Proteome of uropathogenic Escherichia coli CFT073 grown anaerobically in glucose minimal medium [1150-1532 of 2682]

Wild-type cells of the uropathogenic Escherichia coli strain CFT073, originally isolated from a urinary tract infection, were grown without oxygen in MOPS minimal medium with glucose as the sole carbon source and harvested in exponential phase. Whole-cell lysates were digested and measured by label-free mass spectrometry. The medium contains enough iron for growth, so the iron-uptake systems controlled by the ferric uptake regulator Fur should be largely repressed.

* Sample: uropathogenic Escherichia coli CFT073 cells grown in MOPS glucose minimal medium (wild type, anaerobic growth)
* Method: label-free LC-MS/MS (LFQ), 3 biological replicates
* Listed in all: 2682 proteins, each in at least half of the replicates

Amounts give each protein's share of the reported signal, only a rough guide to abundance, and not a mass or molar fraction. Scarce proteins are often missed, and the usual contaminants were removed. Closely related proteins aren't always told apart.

symbol	name	abundance (ppm)
parE	DNA topoisomerase 4 subunit B	69
frmB	S-formylglutathione hydrolase FrmB	69
sstT	Serine/threonine transporter SstT	69
c4514	KAP NTPase domain-containing protein	69
thiH	2-iminoacetate synthase	69
yniA	Probable ketoamine kinase YniA	68
pbpG	D-alanyl-D-alanine endopeptidase	68
rsmE	Ribosomal RNA small subunit methyltransferase E	68
c1187	3-oxoacyl-[acyl-carrier protein] reductase	68
exuR	Exu regulon transcriptional regulator	68
folX	Dihydroneopterin triphosphate 2'-epimerase	68
ndh	Type II NADH:quinone oxidoreductase	68
c2468	Putative polyketide synthase	68
c2561	Glycosyltransferase subfamily 4-like N-terminal domain-containing protein	68
ucpA	Oxidoreductase UcpA	68
rlmJ	Ribosomal RNA large subunit methyltransferase J	68
rluC	Ribosomal large subunit pseudouridine synthase C	68
glgX	Glycogen debranching enzyme	67
murB	UDP-N-acetylenolpyruvoylglucosamine reductase	67
rlhA	23S rRNA 5-hydroxycytidine C2501 synthase	67
fic	Probable protein adenylyltransferase Fic	67
gsk	Guanosine-inosine kinase	67
yecD	Isochorismatase family protein YecD	66
pdxA	4-hydroxythreonine-4-phosphate dehydrogenase	66
rcsC	Sensor histidine kinase RcsC	66
truB	tRNA pseudouridine synthase B	66
modA	Molybdate-binding protein ModA	65
ubiD	3-octaprenyl-4-hydroxybenzoate carboxy-lyase	65
nanA2	N-acetylneuraminate lyase 2	65
sixA	Phosphohistidine phosphatase SixA	65
nuoI	NADH-quinone oxidoreductase subunit I	65
c1266	DUF4198 domain-containing protein	65
ibpA	Small heat shock protein IbpA	65
tolR	Tol-Pal system protein TolR	65
ppiA	Peptidyl-prolyl cis-trans isomerase A	65
yceM	Putative oxidoreductase YceM	64
msrC	Free methionine-R-sulfoxide reductase	64
c1968	Hypothetical oxidoreductase ydfI	64
rluD	Ribosomal large subunit pseudouridine synthase D	64
recD	RecBCD enzyme subunit RecD	64
ybaY	Uncharacterized lipoprotein YbaY	64
ybhA	Pyridoxal phosphatase	64
yeaO	Cytoplasmic protein	64
c1091	endopeptidase La	64
dedD	Cell division protein DedD	64
araF	L-arabinose-binding periplasmic protein	64
cbpA	Curved DNA-binding protein	63
aas	Bifunctional protein Aas	63
hydG	Transcriptional Regulatory protein zraR	63
yjaG	Uncharacterized protein YjaG	63
modF	ABC transporter ATP-binding protein ModF	63
sad	Succinate semialdehyde dehydrogenase [NAD(P)+] Sad	63
ais	Lipopolysaccharide core heptose(II)-phosphate phosphatase	63
aegA	Putative oxidoreductase AegA	63
tsaE	tRNA threonylcarbamoyladenosine biosynthesis protein TsaE	63
mukF	Chromosome partition protein MukF	63
c0417	2,5-diketo-D-gluconic acid reductase A	62
fadB	Fatty acid oxidation complex subunit alpha	62
murQ	N-acetylmuramic acid 6-phosphate etherase	62
yfcD	Uncharacterized Nudix hydrolase YfcD	62
kdgK	2-dehydro-3-deoxygluconokinase	62
tolA	Tol-Pal system protein TolA	62
yceD	Large ribosomal RNA subunit accumulation protein YceD	61
rpoN	RNA polymerase sigma-54 factor	61
yeiR	CobW C-terminal domain-containing protein	61
yebO	Uncharacterized protein YebO	61
ytfB	Cell division protein YtfB	60
ydcH	Uncharacterized protein YdcH	60
rseP	Regulator of sigma-E protease RseP	60
ycaR	UPF0434 protein YcaR	60
dnaX	DNA polymerase III subunit tau	60
yjiH	Uncharacterized protein YjiH	60
sfaB	Putative F1C and S fimbrial switch Regulatory protein	60
ybdL	Hypothetical aminotransferase ybdL	60
ldcA	Murein tetrapeptide carboxypeptidase	60
fre	NAD(P)H-flavin reductase	60
avtA	Valine--pyruvate aminotransferase	60
rseB	Sigma-E factor regulatory protein RseB	59
yqgE	UPF0301 protein YqgE	59
secG	Protein-export membrane protein SecG	59
amyA	Cytoplasmic alpha-amylase	59
yciW	Uncharacterized protein YciW	59
c4735	Acetolactate synthase	59
miaA	tRNA dimethylallyltransferase	59
yacK	Multicopper oxidase CueO	59
c2562	Glycosyl transferase	58
helD	DNA helicase IV	58
yajD	Putative HNH nuclease YajD	58
slt	Soluble lytic murein transglycosylase	58
ytfP	Gamma-glutamylcyclotransferase family protein YtfP	58
bioD1	ATP-dependent dethiobiotin synthetase BioD 1	58
nikD	Nickel import ATP-binding protein NikD	57
yeaY	Uncharacterized lipoprotein YeaY	57
creA	Protein CreA	57
c1174	Enterotoxin	57
ymgD	Uncharacterized protein YmgD	57
yhiI	Uncharacterized protein YhiI	57
c2400	Thoeris protein ThsA Macro domain-containing protein	57
cycA	D-serine/D-alanine/glycine transporter	57
yfcL	YfcL protein	57
galT	Galactose-1-phosphate uridylyltransferase	57
wecC	UDP-N-acetyl-D-mannosamine dehydrogenase	57
baeR	Transcriptional regulatory protein BaeR	57
glpK	Glycerol kinase	57
gppA	Guanosine-5'-triphosphate,3'-diphosphate pyrophosphatase	57
tabA	Toxin-antitoxin biofilm protein TabA	57
rfaG	Lipopolysaccharide core biosynthesis protein rfaG	56
bcsQ	Cellulose biosynthesis protein BcsQ	56
malM	Maltose operon periplasmic protein	56
dhaL	PEP-dependent dihydroxyacetone kinase, ADP-binding subunit DhaL	56
c2461	Carrier domain-containing protein	56
yceI	Protein YceI	56
bolA	DNA-binding transcriptional regulator BolA	56
plsC	1-acyl-sn-glycerol-3-phosphate acyltransferase	56
ansB	L-asparaginase 2	56
ung	Uracil-DNA glycosylase	56
iroC	ATP binding cassette (ABC) transporter homolog	56
moaB	Molybdenum cofactor biosynthesis protein B	55
ynfE	Putative dimethyl sulfoxide reductase chain ynfE	54
atpB	ATP synthase subunit a	54
c5057	Putative Na(+)/H(+) exchanger yjcE	54
cydD	Glutathione/L-cysteine transport system ATP-binding/permease protein CydD	54
sbcB	Exodeoxyribonuclease I	54
pspE	Thiosulfate sulfurtransferase PspE	54
otsA	Trehalose-6-phosphate synthase	54
hemG	Protoporphyrinogen IX dehydrogenase [quinone]	54
c0944	Uncharacterized protein	54
ttdA	L(+)-tartrate dehydratase subunit alpha	54
intC	Putative prophage integrase	54
queE	7-carboxy-7-deazaguanine synthase	54
nudF	ADP-ribose pyrophosphatase	54
potG	Putrescine transport ATP-binding protein PotG	53
msrA	Peptide methionine sulfoxide reductase MsrA	53
nikE	Nickel import ATP-binding protein NikE	53
yafV	Omega-amidase YafV	53
lysP	Lysine-specific permease LysP	53
c1186	Putative beta-ketoacyl-ACP synthase	53
djlA	Co-chaperone protein DjlA	53
topB	DNA topoisomerase 3	53
cydC	Glutathione/L-cysteine transport system ATP-binding/permease protein CydC	53
ribA	GTP cyclohydrolase-2	53
kup	Low affinity potassium transport system protein Kup	53
tatB	Sec-independent protein translocase protein TatB	53
sthA	Soluble pyridine nucleotide transhydrogenase	53
yjbD	Uncharacterized protein YjbD	53
aroE	Shikimate dehydrogenase (NADP(+))	53
iscA	Iron-binding protein IscA	53
ybaL	RCK N-terminal domain-containing protein	52
uspD	Universal stress protein D	52
gloC	Hydroxyacylglutathione hydrolase GloC	52
fumC	Fumarate hydratase class II	52
prkB	Probable phosphoribulokinase	52
ppiC	Peptidyl-prolyl cis-trans isomerase C	51
tmk	Thymidylate kinase	51
basS	Sensor protein BasS	51
c4492	ShiA homolog	51
katE	Catalase HPII	51
nagA	N-acetylglucosamine-6-phosphate deacetylase	51
ftsX	Cell division protein FtsX	51
dnaE	DNA polymerase III subunit alpha	51
c5426	DUF262 domain-containing protein	51
cysE	Serine acetyltransferase	50
queC	7-cyano-7-deazaguanine synthase	50
asnC	Regulatory protein AsnC	50
c2484	ParB-like N-terminal domain-containing protein	50
letB	Lipophilic envelope-spanning tunnel protein B	50
cysW	Sulfate transport system permease protein CysW	50
yggB	Small-conductance mechanosensitive channel	50
fdhE	Protein FdhE	50
envC	Murein hydrolase activator EnvC	49
yhjG	AsmA family protein YhjG	49
recJ	Single-stranded-DNA-specific exonuclease RecJ	49
lptG	Lipopolysaccharide export system permease protein LptG	49
rlmE	Ribosomal RNA large subunit methyltransferase E	49
cvrA	K(+)/H(+) antiporter NhaP2	49
glpQ	glycerophosphodiester phosphodiesterase	49
anmK	Anhydro-N-acetylmuramic acid kinase	49
ansA	L-asparaginase 1	49
yccX	Acylphosphatase	49
trkA	Trk system potassium uptake protein TrkA	48
yecF	Uncharacterized protein YecF	48
uvrD	DNA helicase II	48
mdoB	Phosphoglycerol transferase I	48
nuoA	NADH-quinone oxidoreductase subunit A	48
tesB	Acyl-CoA thioesterase 2	48
yajR	Hypothetical transport protein yajR	48
c4748	Pyridoxal phosphate phosphatase YigL	48
qmcA	Protein QmcA	47
c1499	Putative capsid protein of prophage	47
tamA	Translocation and assembly module subunit TamA	47
c1192	Outer membrane lipoprotein carrier protein LolA	47
ydbC	Hypothetical oxidoreductase ydbC	47
agaR	Putative aga operon transcriptional repressor	47
cmoA	Carboxy-S-adenosyl-L-methionine synthase	47
modE	Transcriptional regulator modE	47
amiA	N-acetylmuramoyl-L-alanine amidase AmiA	47
ymdB	O-acetyl-ADP-ribose deacetylase	46
ghrA	Glyoxylate/hydroxypyruvate reductase A	46
deoR	Deoxyribose operon repressor	46
ycbB	Probable L,D-transpeptidase YcbB	46
phoB	Phosphate regulon transcriptional regulatory protein PhoB	46
hydN	Electron transport protein HydN	46
ypdB	Transcriptional regulatory protein YpdB	46
trpR	Trp operon repressor	46
mutL	DNA mismatch repair protein MutL	46
nlpI	Lipoprotein NlpI	45
gpmB	Probable phosphoglycerate mutase GpmB	45
dacB	D-alanyl-D-alanine carboxypeptidase DacB	45
yafJ	Putative glutamine amidotransferase YafJ	45
sufI	Cell division protein FtsP	45
nadK	NAD kinase	45
sseB	Protein SseB	45
mdtE	Multidrug resistance protein MdtE	45
yfaY	NMN amidohydrolase-like protein YfaY	44
rstA	Transcriptional regulatory protein RstA	44
ruvB	Holliday junction branch migration complex subunit RuvB	44
yqfB	N(4)-acetylcytidine amidohydrolase	44
c1138	Glucose-1-phosphatase	44
ycdX	Probable phosphatase YcdX	44
c1800	NAD(P)-binding domain-containing protein	44
fabY	Probable acyltransferase FabY	44
csrD	RNase E specificity factor CsrD	43
ubiU	Ubiquinone biosynthesis protein UbiU	43
c4512	Uncharacterized protein	43
c3600	HTH tetR-type domain-containing protein	43
mog	Molybdopterin adenylyltransferase	43
yjdB	Phosphoethanolamine transferase EptA	43
uxuA	Mannonate dehydratase	43
malQ	4-alpha-glucanotransferase	42
ydcY	Uncharacterized protein YdcY	42
gsp	Bifunctional glutathionylspermidine synthetase/amidase	42
gsiA	Glutathione import ATP-binding protein GsiA	42
yidB	Uncharacterized protein YidB	42
yfeY	Uncharacterized protein YfeY	42
macA	Macrolide export protein MacA	42
roxA	Ribosomal protein uL16 3-hydroxylase	42
lpxD	UDP-3-O-(3-hydroxymyristoyl)glucosamine N-acyltransferase	42
rlmG	Ribosomal RNA large subunit methyltransferase G	41
yfdQ	Uncharacterized protein YfdQ	41
fdhF	Formate dehydrogenase H	41
barA	Signal transduction histidine-protein kinase BarA	41
murI	Glutamate racemase	41
narZ	nitrate reductase (quinone)	41
zapD	Cell division protein ZapD	40
tcdA	tRNA threonylcarbamoyladenosine dehydratase	40
c3750	Putative regulator	40
mazG	Nucleoside triphosphate pyrophosphohydrolase	40
thiL	Thiamine-monophosphate kinase	40
ppsR	Phosphoenolpyruvate synthase regulatory protein	40
c2411	DNA-binding protein	40
rffG	dTDP-glucose 4,6-dehydratase 2	39
ybiV	Sugar phosphatase YbiV	39
yjiA	Zinc chaperone YjiA	39
yaeO	Protein rof	39
ybjS	Uncharacterized protein YbjS	39
nsrR	HTH-type transcriptional repressor NsrR	39
yjeF	Bifunctional NAD(P)H-hydrate repair enzyme	39
yecM	Protein YecM	39
dusA	tRNA-dihydrouridine(20/20a) synthase	39
hydH	Sensor histidine kinase ZraS	39
prmA	Ribosomal protein L11 methyltransferase	38
ygaP	Thiosulfate sulfurtransferase YgaP	38
pdxJ	Pyridoxine 5'-phosphate synthase	38
c1801	Xaa-Pro dipeptidyl-peptidase-like domain-containing protein	38
sufS	Cysteine desulfurase	38
pstB	Phosphate import ATP-binding protein PstB	38
yjbJ	UPF0337 protein YjbJ	38
rna	Ribonuclease I	38
fabR	HTH-type transcriptional repressor FabR	38
dgcQ	Probable diguanylate cyclase DgcQ	38
arnT	Undecaprenyl phosphate-alpha-4-amino-4-deoxy-L-arabinose arabinosyl transferase	38
iclR	Acetate operon repressor	38
qorB	Quinone oxidoreductase 2	38
ycgC	phosphoenolpyruvate--glycerone phosphotransferase	37
dtd	D-aminoacyl-tRNA deacylase	37
yobB	Uncharacterized protein YobB	37
c4760	Transcriptional regulator	37
rlmH	Ribosomal RNA large subunit methyltransferase H	37
lpxB	Lipid-A-disaccharide synthase	37
nanR	HTH-type transcriptional repressor NanR	37
ybjX	Virulence protein	37
hypD	Hydrogenase maturation factor HypD	37
mreC	Cell shape-determining protein MreC	37
fadJ	Fatty acid oxidation complex subunit alpha	36
nadR	Trifunctional NAD biosynthesis/regulator protein NadR	36
hsdR	Type I restriction enzyme EcoKI endonuclease subunit	36
dcuR	Transcriptional regulatory protein DcuR	36
tdk	Thymidine kinase	36
dnaG	DNA primase	36
hybA	Hydrogenase-2 operon protein hybA	36
c1189	Putative 3-oxoacyl-[ACP] synthase	36
mdaA	Oxygen-insensitive NADPH nitroreductase	36
pdxK	Pyridoxine/pyridoxal/pyridoxamine kinase	36
rstB	histidine kinase	36
yrfG	GMP/IMP nucleotidase YrfG	36
ybbO	Uncharacterized oxidoreductase YbbO	35
yidR	Uncharacterized protein YidR	35
diaA	DnaA initiator-associating protein DiaA	35
ygeA	Broad specificity amino-acid racemase YgeA	35
dut	Deoxyuridine 5'-triphosphate nucleotidohydrolase	35
fadD	Long-chain-fatty-acid--CoA ligase	35
rspA	D-galactonate dehydratase family member RspA	35
sdaA	L-serine dehydratase 1	35
rluF	Dual-specificity RNA pseudouridine synthase RluF	35
lldD	L-lactate dehydrogenase	35
yejF	Hypothetical ABC transporter ATP-binding protein yejF	35
malE	Maltodextrin-binding protein	35
tsaD	tRNA N6-adenosine threonylcarbamoyltransferase	35
folA	Dihydrofolate reductase	35
mrdA	Peptidoglycan D,D-transpeptidase MrdA	35
nudE	ADP compounds hydrolase NudE	34
ydhQ	Protein YdhQ	34
uxaC	Uronate isomerase	34
kch	Voltage-gated potassium channel Kch	34
glrR	Transcriptional regulatory protein GlrR	34
c4494	Putative transcriptional regulator	34
ybbP	ABC3 transporter permease C-terminal domain-containing protein	34
c0413	Putative aldo/keto reductase	34
otsB	Trehalose-6-phosphate phosphatase	34
yncE	Uncharacterized protein YncE	34
c0765	Putative transcriptional regulator	33
gloB	Hydroxyacylglutathione hydrolase GloB	33
symE	Toxic protein SymE	33
waaA	3-deoxy-D-manno-octulosonic acid transferase	33
c4754	MarR family transcriptional regulator	33
ycbL	Metallo-beta-lactamase domain-containing protein	33
yjgK	Protein yjgK	33
focD	F1C fimbrial usher	33
msrB	Peptide methionine sulfoxide reductase MsrB	33
ybjD	Uncharacterized protein YbjD	32
ynfB	UPF0482 protein YnfB	32
aidB	Putative acyl-CoA dehydrogenase AidB	32
slmA	Nucleoid occlusion factor SlmA	32
hemD	Uroporphyrinogen-III synthase	32
pspB	Phage shock protein B	32
ygjR	Hypothetical oxidoreductase ygjR	32
lpxC	UDP-3-O-acyl-N-acetylglucosamine deacetylase	32
priC	Primosomal replication protein N	32
queA	S-adenosylmethionine:tRNA ribosyltransferase-isomerase	32
ghxP	Guanine/hypoxanthine permease GhxP	32
mltG	Endolytic murein transglycosylase	32
dcuB	Anaerobic C4-dicarboxylate transporter DcuB	32
qseB	Transcriptional regulatory protein QseB	32
erfK	Protein erfK/srfK	32
F7-2	F7-2 fimbrial protein	31
ygdI	Uncharacterized lipoprotein YgdI	31
ubiF	3-demethoxyubiquinol 3-hydroxylase	31
c5421	DUF262 domain-containing protein	31
putA	Bifunctional protein PutA	31
speB	Agmatinase	31
iraP	Anti-adapter protein IraP	31
yciA	Acyl-CoA thioester hydrolase YciA	31
nudC	NAD-capped RNA hydrolase NudC	31
yebG	Uncharacterized protein YebG	31
ydeI	Uncharacterized protein YdeI	31
ubiI	2-octaprenylphenol hydroxylase	31
yfcH	Sugar nucleotide epimerase	31
lacI	Lactose operon repressor	31
ygiQ	UPF0313 protein YgiQ	30
dinG	ATP-dependent DNA helicase DinG	30
fsaA	Fructose-6-phosphate aldolase 1	30
patD	Gamma-aminobutyraldehyde dehydrogenase	30
rihA	Pyrimidine-specific ribonucleoside hydrolase RihA	30
rcnR	Transcriptional repressor RcnR	30
c2615	HTH deoR-type domain-containing protein	30
rsmG	Ribosomal RNA small subunit methyltransferase G	30
arnD	Probable 4-deoxy-4-formamido-L-arabinose-phosphoundecaprenol deformylase ArnD	30
yejM	Inner membrane protein YejM	30
ubiB	Probable protein kinase UbiB	30
ybdG	Mechanosensing system component YbdG	30
lpxP	Lipid A biosynthesis palmitoleoyltransferase	30
matP	Macrodomain Ter protein	30
dgcP	Diguanylate cyclase DgcP	30
tsaB	tRNA threonylcarbamoyladenosine biosynthesis protein TsaB	30
yhcM	Cell division protein ZapE	30
hemA	Glutamyl-tRNA reductase	30
iscR	HTH-type transcriptional regulator IscR	30
dcuA	C4-dicarboxylate transporter DcuA	29
xseA	Exodeoxyribonuclease 7 large subunit	29
gmhB	D-glycero-beta-D-manno-heptose-1,7-bisphosphate 7-phosphatase	29
hflD	High frequency lysogenization protein HflD	29
sufD	Iron-sulfur cluster assembly protein SufD	29
lolC	Lipoprotein-releasing system transmembrane protein LolC	29